== CPSF30, 30-kDa cleavage and polyadenylation specificity factor 30 in Arabidopsis thaliana ==

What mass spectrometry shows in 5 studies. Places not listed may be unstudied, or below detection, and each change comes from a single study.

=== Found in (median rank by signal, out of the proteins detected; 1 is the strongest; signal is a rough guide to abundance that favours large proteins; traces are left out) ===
* whole plant; rank 4300 of 10000 (1 study)
* seed; rank 4400 of 7800 (1 study)

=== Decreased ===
* seeds of Arabidopsis thaliana accession Cvi-0 vs seeds of Arabidopsis thaliana accession Col-0; Cvi-0 vs Col-0, imbibed seeds, polysomal fraction: 3.2-fold (n=3)

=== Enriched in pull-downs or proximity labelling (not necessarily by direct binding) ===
* streptavidin pull-downs from 10-day-old Arabidopsis thaliana seedlings; ACINUS-TurboID vs TurboID-YFP control: quantified only in ACINUS-TurboID (n=3)
* streptavidin pull-downs from 10-day-old Arabidopsis thaliana seedlings; SR45-TurboID vs TurboID-YFP control: quantified only in SR45-TurboID (n=3)
* anti-GFP pull-downs from nucleus-enriched extracts of 10-day-old Arabidopsis thaliana seedlings; ACINUS-VENUS-TurboID pull-down vs YFP-TurboID control pull-down: quantified only in ACINUS bait (n=3)